Title: rpl2p 50S ribosomal protein L2 in Nitrososphaera viennensis [A0A060HNR3]

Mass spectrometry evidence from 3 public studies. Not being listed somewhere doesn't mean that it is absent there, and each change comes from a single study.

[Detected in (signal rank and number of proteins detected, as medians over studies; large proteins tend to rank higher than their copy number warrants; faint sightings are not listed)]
* cultured cells — no. 230 of 1100 (2 studies, 130 to 330)

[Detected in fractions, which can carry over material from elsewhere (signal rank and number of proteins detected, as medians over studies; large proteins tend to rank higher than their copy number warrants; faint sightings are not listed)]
* cultured cells, membranes — no. 160 of 530 (1 study)

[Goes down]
* Nitrososphaera viennensis strain EN76 cultures | 0.1 mM vs 2 mM inorganic carbon, with catalase | 1.7× (n=9)
* Nitrososphaera viennensis strain EN76 cultures | 0 mM vs 0.25 mM inorganic carbon, with pyruvate | 1.8× (n=5)